CHLRE_09g393200v5 Uncharacterized protein, Chlamydomonas reinhardtii

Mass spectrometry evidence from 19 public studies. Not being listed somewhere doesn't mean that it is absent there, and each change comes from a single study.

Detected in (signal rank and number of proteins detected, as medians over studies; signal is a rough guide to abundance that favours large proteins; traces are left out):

cultured cells: rank 270 of 2300 (15 studies, middle half 200 to 360)

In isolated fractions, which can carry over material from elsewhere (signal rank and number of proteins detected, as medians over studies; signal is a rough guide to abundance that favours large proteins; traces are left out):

cultured cells, mitochondria: rank 17 of 600 (1 study)
cultured cells, thylakoid membranes: rank 97 of 1300 (1 study)
cultured cells, membranes: rank 260 of 1800 (1 study)
thylakoids, BN-PAGE gel region: rank 200 of 820 (1 study)
cultured cells, thylakoids: rank 400 of 2200 (1 study)

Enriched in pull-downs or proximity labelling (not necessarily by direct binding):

streptavidin pull-downs of biotinylated proteins from Chlamydomonas reinhardtii UVM4 cells | VIPP1-TurboID pull-down vs mCherry-TurboID, ambient conditions, with added biotin | 4.1× (n=3)
streptavidin pull-downs of biotinylated proteins from Chlamydomonas reinhardtii UVM4 cells | VIPP1-TurboID pull-down vs mCherry-TurboID, both after 2 mM H2O2 for 4 h, with added biotin | 16× (n=3)
streptavidin pull-downs of biotinylated proteins from Chlamydomonas reinhardtii UVM4 cells | VIPP2-TurboID pull-down vs mCherry-TurboID, both after 2 mM H2O2 for 4 h, with added biotin | 2.6× (n=3)